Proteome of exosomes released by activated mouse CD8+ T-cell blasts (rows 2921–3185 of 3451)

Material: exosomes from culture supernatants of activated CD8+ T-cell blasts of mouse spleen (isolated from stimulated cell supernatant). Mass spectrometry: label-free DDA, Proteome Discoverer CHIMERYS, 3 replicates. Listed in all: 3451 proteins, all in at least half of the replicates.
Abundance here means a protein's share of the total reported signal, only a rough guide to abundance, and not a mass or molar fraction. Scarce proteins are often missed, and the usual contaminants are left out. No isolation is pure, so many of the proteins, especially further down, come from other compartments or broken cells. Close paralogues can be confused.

| gene name | abundance (ppm) | detected in | annotated in |
| --- | --- | --- | --- |
| Bri3bp | 4.6 | 2/3 | mitochondrion |
| Sh3glb1 | 4.5 | 3/3 | cytoplasm and Golgi |
| Madd | 4.5 | 2/3 | cell membrane and cytoplasm |
| Ctla2a | 4.5 | 3/3 | secreted |
| Gatd3 | 4.5 | 3/3 | mitochondrion |
| Apip | 4.5 | 2/3 | cytoplasm |
| Rrp7a | 4.5 | 3/3 | nucleus and nucleolus |
| Fdxr | 4.5 | 3/3 | mitochondrion |
| Stim1 | 4.5 | 3/3 | cell membrane and endoplasmic reticulum |
| Ptcd2 | 4.5 | 3/3 | mitochondrion |
| Mat2b | 4.4 | 3/3 |  |
| Sigmar1 | 4.4 | 3/3 | nucleus and cytoplasmic vesicle |
| Ripor2 | 4.4 | 2/3 | cytoplasm and cytoskeleton |
| Washc4 | 4.4 | 2/3 | early endosome |
| Cwc22 | 4.4 | 3/3 | nucleus |
| Pnpt1 | 4.4 | 2/3 | cytoplasm and mitochondrion |
| Abcb1a | 4.4 | 3/3 | cell membrane and apical cell membrane |
| Kat7 | 4.4 | 3/3 | nucleus and chromosome |
| Emc3 | 4.4 | 3/3 | endoplasmic reticulum |
| Nde1 | 4.4 | 3/3 | cytoplasm and cytoskeleton |
| Elp5 | 4.4 | 3/3 | nucleus and cytoplasm |
| Psmg3 | 4.4 | 3/3 |  |
| Ppif | 4.4 | 2/3 | mitochondrion |
| Dhrs1 | 4.3 | 2/3 | endoplasmic reticulum |
| Naa35 | 4.3 | 2/3 | cytoplasm |
| Nhp2 | 4.3 | 3/3 | nucleus and nucleolus |
| Pms2 | 4.3 | 2/3 | nucleus |
| Rnf20 | 4.3 | 3/3 | nucleus |
| Exosc3 | 4.3 | 3/3 | cytoplasm and nucleus |
| Colgalt1 | 4.3 | 2/3 | endoplasmic reticulum |
| Ankrd17 | 4.3 | 3/3 | cytoplasm and nucleus |
| Acy1 | 4.3 | 3/3 | cytoplasm |
| Raver1 | 4.3 | 3/3 | nucleus and cytoplasm |
| Aarsd1 | 4.3 | 3/3 | cytoplasm |
| Fhod1 | 4.3 | 2/3 | cytoplasm and cytosol |
| Pfdn1 | 4.3 | 3/3 |  |
| Ddx52 | 4.3 | 3/3 | nucleus and nucleolus |
| Keap1 | 4.3 | 3/3 | cytoplasm and nucleus |
| Crk | 4.2 | 3/3 | cytoplasm and cell membrane |
| Ikbkg | 4.2 | 2/3 | cytoplasm and nucleus |
| Tubb2b | 4.2 | 3/3 | cytoplasm and cytoskeleton |
| Mrpl4 | 4.2 | 2/3 | mitochondrion |
| Ndufa10 | 4.2 | 2/3 | mitochondrion |
| Tfip11 | 4.2 | 3/3 | cytoplasm and nucleus |
| Dhodh | 4.2 | 2/3 | mitochondrion |
| Kifbp | 4.2 | 3/3 | cytoplasm and cytoskeleton |
| Safb2 | 4.2 | 2/3 | cytoplasm and nucleus |
| Gyg1 | 4.2 | 3/3 | cytoplasm and nucleus |
| Fbxo28 | 4.2 | 3/3 | chromosome and centromere |
| P04214 | 4.2 | 2/3 |  |
| Dhcr24 | 4.2 | 3/3 | endoplasmic reticulum and Golgi |
| Srrm1 | 4.2 | 2/3 | nucleus |
| D3Ertd751e | 4.1 | 2/3 |  |
| Foxp1 | 4.1 | 3/3 | nucleus |
| Map3k7 | 4.1 | 2/3 | cytoplasm and cell membrane |
| Lig3 | 4.1 | 3/3 | nucleus |
| Tmem50a | 4.1 | 3/3 | membrane |
| Gnl3l | 4.1 | 3/3 | nucleus and nucleolus |
| Tnpo2 | 4.1 | 3/3 | cytoplasm and nucleus |
| Atxn1 | 4.1 | 2/3 | cytoplasm and nucleus |
| Timeless | 4.1 | 3/3 | nucleus and chromosome |
| Srbd1 | 4.1 | 3/3 |  |
| Nedd4 | 4.1 | 3/3 | cytoplasm and nucleus |
| Enpp1 | 4.1 | 3/3 | cell membrane and basolateral cell membrane |
| Shc1 | 4.1 | 3/3 | cytoplasm and cell junction |
| Klhdc4 | 4.1 | 3/3 |  |
| Usp10 | 4.1 | 3/3 | cytoplasm and nucleus |
| Mtor | 4.1 | 2/3 | lysosome and endoplasmic reticulum |
| Ccr8 | 4 | 2/3 | cell membrane |
| Nle1 | 4 | 2/3 | nucleus and nucleolus |
| Phlda3 | 4 | 3/3 | cytoplasm and membrane |
| Dync1i2 | 4 | 3/3 | cytoplasm and cytoskeleton |
| Atp5mf | 4 | 3/3 | mitochondrion |
| Ccdc124 | 4 | 2/3 | cytoplasm and cytoskeleton |
| Tprg1l | 4 | 3/3 | cytoplasmic vesicle and secretory vesicle |
| Mvd | 4 | 2/3 | cytoplasm |
| Trmt112 | 4 | 3/3 | nucleus and nucleoplasm |
| Grap | 4 | 2/3 | membrane and synapse |
| Sf3b4 | 4 | 2/3 | nucleus |
| Nmd3 | 4 | 2/3 | cytoplasm and nucleus |
| Nelfcd | 4 | 3/3 | nucleus |
| S100a13 | 4 | 2/3 | cytoplasm and secreted |
| Psip1 | 3.9 | 3/3 | nucleus |
| Ggct | 3.9 | 2/3 |  |
| Alg5 | 3.9 | 3/3 | endoplasmic reticulum |
| Aurkb | 3.9 | 3/3 | nucleus and chromosome |
| Surf6 | 3.9 | 2/3 | nucleus and nucleoplasm |
| Il2 | 3.9 | 3/3 | secreted |
| Spag7 | 3.9 | 3/3 | nucleus |
| Slc11a2 | 3.9 | 3/3 | Golgi and early endosome membrane |
| Katnb1 | 3.9 | 2/3 | cytoplasm and cytoskeleton |
| Eefsec | 3.9 | 3/3 | cytoplasm and nucleus |
| Tspan3 | 3.9 | 2/3 | membrane |
| Tfam | 3.9 | 3/3 | mitochondrion and nucleus |
| Mtch2 | 3.9 | 2/3 | mitochondrion |
| Pola1 | 3.8 | 2/3 | nucleus and cytoplasm |
| Ifih1 | 3.8 | 2/3 | cytoplasm and nucleus |
| Kif2a | 3.8 | 3/3 | cytoplasm and cytoskeleton |
| Bspry | 3.8 | 3/3 | cytoplasm and membrane |
| Bcl2 | 3.8 | 3/3 | mitochondrion and nucleus |
| Nudt3 | 3.8 | 2/3 | cytoplasm and nucleus |
| Zdhhc13 | 3.8 | 2/3 | Golgi and cytoplasmic vesicle membrane |
| Eif1ax | 3.8 | 3/3 | cytoplasm |
| Rgs14 | 3.8 | 3/3 | nucleus and pml body |
| P06320 | 3.8 | 2/3 |  |
| Nhlrc3 | 3.8 | 3/3 |  |
| Gtf3c1 | 3.8 | 2/3 | nucleus |
| Mien1 | 3.8 | 2/3 | cytoplasm and cytosol |
| Arap2 | 3.8 | 2/3 | cytoplasm |
| Ipo13 | 3.8 | 3/3 | cytoplasm and nucleus |
| Txndc5 | 3.8 | 3/3 | endoplasmic reticulum |
| Rab11a | 3.8 | 3/3 | cell membrane and endosome membrane |
| Actr10 | 3.7 | 3/3 | cytoplasm and cytoskeleton |
| Gtf2i | 3.7 | 3/3 | cytoplasm and nucleus |
| Dlgap5 | 3.7 | 3/3 | nucleus and cytoplasm |
| Nup85 | 3.7 | 2/3 | nucleus and nuclear pore complex |
| Ranbp9 | 3.7 | 2/3 | cytoplasm and cell membrane |
| Golga5 | 3.7 | 3/3 | Golgi |
| Oas3 | 3.7 | 3/3 | cytoplasm and nucleus |
| Hscb | 3.7 | 2/3 | cytoplasm and mitochondrion |
| Srsf9 | 3.7 | 2/3 | nucleus |
| Trim34a | 3.7 | 3/3 | cytoplasm and mitochondrion |
| Irf3 | 3.7 | 2/3 | cytoplasm and nucleus |
| Smarce1 | 3.7 | 2/3 | nucleus |
| Cyth4 | 3.7 | 3/3 | cell membrane |
| Rbbp5 | 3.7 | 3/3 | nucleus |
| Lancl1 | 3.6 | 3/3 | cytoplasm and cell membrane |
| Mrpl11 | 3.6 | 2/3 | mitochondrion |
| Atp2c1 | 3.6 | 2/3 | Golgi |
| Smarcal1 | 3.6 | 2/3 | nucleus |
| Hsd17b10 | 3.6 | 2/3 | mitochondrion |
| Ctss | 3.6 | 2/3 | lysosome and secreted |
| Cwf19l1 | 3.6 | 2/3 |  |
| Isg15 | 3.6 | 2/3 | cytoplasm and secreted |
| Aurka | 3.6 | 2/3 | cytoplasm and cytoskeleton |
| Fis1 | 3.6 | 2/3 | mitochondrion and peroxisome |
| Kdm5c | 3.6 | 3/3 | nucleus |
| Slc25a11 | 3.6 | 3/3 | mitochondrion |
| Cpsf1 | 3.6 | 3/3 | nucleus and nucleoplasm |
| Gpr132 | 3.6 | 2/3 | cell membrane |
| Gng5 | 3.6 | 2/3 | cell membrane |
| Rtn4ip1 | 3.5 | 3/3 | mitochondrion |
| Adpgk | 3.5 | 2/3 | secreted |
| Ciao2a | 3.5 | 3/3 | cytoplasm |
| Ddx20 | 3.5 | 3/3 | cytoplasm and nucleus |
| Nmnat1 | 3.5 | 3/3 | nucleus and cytoplasm |
| Trim25 | 3.5 | 2/3 | cytoplasm and stress granule |
| Tufm | 3.5 | 2/3 | mitochondrion |
| Cdk9 | 3.5 | 2/3 | nucleus and cytoplasm |
| Mtrr | 3.5 | 2/3 | cytoplasm |
| P01735 | 3.5 | 3/3 |  |
| Elp6 | 3.5 | 2/3 | cytoplasm and nucleus |
| Pdlim2 | 3.5 | 3/3 | cytoplasm and cytoskeleton |
| Ilvbl | 3.5 | 3/3 | endoplasmic reticulum |
| Dcxr | 3.5 | 2/3 | membrane and apical cell membrane |
| Slc16a10 | 3.5 | 3/3 | cell membrane and basolateral cell membrane |
| Msh2 | 3.5 | 3/3 | nucleus and chromosome |
| Mrps26 | 3.5 | 3/3 | mitochondrion |
| Il10rb | 3.5 | 2/3 | membrane |
| Dnajc8 | 3.5 | 2/3 | nucleus |
| Ppil3 | 3.5 | 2/3 |  |
| Tomm20 | 3.4 | 3/3 | mitochondrion |
| Pycr2 | 3.4 | 2/3 | cytoplasm and mitochondrion |
| Fam98a | 3.4 | 2/3 |  |
| Bcl2l11 | 3.4 | 3/3 | membrane and mitochondrion |
| Ppig | 3.4 | 2/3 | nucleus |
| Fam50a | 3.4 | 3/3 | nucleus |
| Eps8 | 3.4 | 3/3 | cytoplasm and cell cortex |
| Bcap29 | 3.4 | 2/3 | endoplasmic reticulum |
| Pbk | 3.4 | 3/3 |  |
| Prag1 | 3.4 | 3/3 | cytoplasm and nucleus |
| Sufu | 3.4 | 3/3 | cytoplasm and nucleus |
| Exosc6 | 3.4 | 3/3 | cytoplasm and nucleus |
| Cops8 | 3.4 | 2/3 | cytoplasm and nucleus |
| Rfc3 | 3.3 | 2/3 | nucleus |
| Gpr107 | 3.3 | 3/3 | cell membrane and Golgi |
| Eci1 | 3.3 | 3/3 | mitochondrion |
| Glmn | 3.3 | 3/3 |  |
| Med20 | 3.3 | 3/3 | nucleus |
| Gclm | 3.3 | 2/3 |  |
| Rabgap1l | 3.3 | 3/3 | early endosome and Golgi |
| Cuta | 3.3 | 3/3 |  |
| Rufy3 | 3.2 | 3/3 | cytoplasm and endomembrane system |
| Cactin | 3.2 | 3/3 | nucleus and cytoplasm |
| Fam114a2 | 3.2 | 2/3 |  |
| Hpf1 | 3.2 | 3/3 | chromosome and nucleus |
| Dhx36 | 3.2 | 3/3 | nucleus and cytoplasm |
| Nt5c2 | 3.2 | 3/3 | cytoplasm and cytosol |
| Ubtd1 | 3.2 | 3/3 |  |
| Eea1 | 3.2 | 2/3 | cytoplasm and early endosome membrane |
| Nit1 | 3.2 | 3/3 | mitochondrion and cytoplasm |
| Il12rb1 | 3.2 | 2/3 | membrane |
| Nit2 | 3.2 | 3/3 | cytoplasm |
| Eif2b1 | 3.2 | 2/3 | cytoplasm and cytosol |
| Nubp2 | 3.2 | 3/3 | nucleus and cytoplasm |
| Kiaa2013 | 3.2 | 2/3 | membrane |
| Chuk | 3.1 | 3/3 | cytoplasm and nucleus |
| Dlat | 3.1 | 3/3 | mitochondrion |
| Ube2c | 3.1 | 3/3 |  |
| Cdk4 | 3.1 | 3/3 | cytoplasm and nucleus |
| Gigyf1 | 3.1 | 3/3 |  |
| Nrp1 | 3.1 | 2/3 | mitochondrion and cell membrane |
| Mrps34 | 3.1 | 2/3 | mitochondrion |
| Sp110 | 3.1 | 3/3 | nucleus |
| Ints1 | 3.1 | 3/3 | nucleus |
| Hint2 | 3.1 | 3/3 | mitochondrion |
| Ltn1 | 3.1 | 3/3 | cytoplasm and cytosol |
| Yipf6 | 3.1 | 3/3 | Golgi |
| Gsk3a | 3 | 3/3 |  |
| Iars2 | 3 | 3/3 | mitochondrion |
| Sfxn3 | 3 | 2/3 | mitochondrion |
| Nmral1 | 3 | 2/3 | cytoplasm and perinuclear region |
| Dtd1 | 3 | 2/3 | nucleus and cytoplasm |
| Med17 | 3 | 3/3 | nucleus |
| Lxn | 3 | 2/3 | cytoplasm |
| Zyx | 3 | 3/3 | cytoplasm and cytoskeleton |
| Hlcs | 3 | 2/3 | cytoplasm and mitochondrion |
| Cenpo | 3 | 2/3 | nucleus and chromosome |
| Snrpg | 3 | 2/3 | cytoplasm and cytosol |
| Csnk1g2 | 3 | 2/3 | cytoplasm and cell cortex |
| Pik3c3 | 3 | 2/3 | midbody and late endosome |
| Pabpn1 | 3 | 2/3 | cytoplasm and nucleus |
| Ppip5k2 | 3 | 2/3 | cytoplasm and cytosol |
| Arfgef2 | 3 | 3/3 | cytoplasm and membrane |
| Skic2 | 2.9 | 2/3 | nucleus and cytoplasm |
| Chic2 | 2.9 | 2/3 | membrane and Golgi |
| Gpaa1 | 2.9 | 2/3 | endoplasmic reticulum |
| Poldip2 | 2.9 | 3/3 | mitochondrion and nucleus |
| Ndufa8 | 2.9 | 3/3 | mitochondrion |
| Cept1 | 2.9 | 3/3 | endoplasmic reticulum and nucleus |
| Entpd5 | 2.9 | 3/3 | endoplasmic reticulum and secreted |
| Ints7 | 2.9 | 2/3 | nucleus and chromosome |
| Dnmt3a | 2.9 | 2/3 | nucleus and chromosome |
| Pgam5 | 2.9 | 2/3 | mitochondrion |
| Mrpl44 | 2.9 | 3/3 | mitochondrion |
| Sacs | 2.9 | 3/3 | cytoplasm |
| Emg1 | 2.9 | 3/3 | nucleus and nucleolus |
| Lonp1 | 2.9 | 3/3 | mitochondrion |
| Cnot9 | 2.9 | 2/3 | nucleus and cytoplasm |
| Mycbp2 | 2.9 | 2/3 | nucleus and cell projection |
| Gstk1 | 2.9 | 2/3 | mitochondrion |
| Strn3 | 2.8 | 3/3 | cytoplasm and membrane |
| Pold3 | 2.8 | 2/3 | cytoplasm and nucleus |
| Zranb2 | 2.8 | 3/3 | nucleus |
| Aven | 2.8 | 3/3 | endomembrane system |
| Slc43a1 | 2.8 | 2/3 | cell membrane and apical cell membrane |
| Fut8 | 2.8 | 2/3 | Golgi |
| Armc10 | 2.8 | 2/3 | endoplasmic reticulum and mitochondrion |
| Cers2 | 2.8 | 2/3 | endoplasmic reticulum |
| Rraga | 2.8 | 2/3 | cytoplasm and nucleus |
| Pml | 2.8 | 3/3 | nucleus and nucleoplasm |
| Tollip | 2.8 | 2/3 | cytoplasm and endosome |
| Paat | 2.8 | 3/3 | cytoplasm and mitochondrion |
| Asb6 | 2.8 | 2/3 | cytoplasm |
| Entpd6 | 2.8 | 2/3 | Golgi and secreted |
| Arhgef39 | 2.7 | 3/3 | cell membrane |
| Rgn | 2.7 | 2/3 | cytoplasm |
| Osgep | 2.7 | 2/3 | cytoplasm and nucleus |
| Ndufc2 | 2.7 | 3/3 | mitochondrion |
| Ciao3 | 2.7 | 3/3 |  |
| Sidt1 | 2.7 | 2/3 | membrane |
| Exosc7 | 2.7 | 3/3 | nucleus and nucleolus |
| Dis3l2 | 2.7 | 2/3 | cytoplasm and p-body |
| Oard1 | 2.7 | 2/3 | nucleus and nucleoplasm |
| Cdc20 | 2.7 | 2/3 | cytoplasm and cytoskeleton |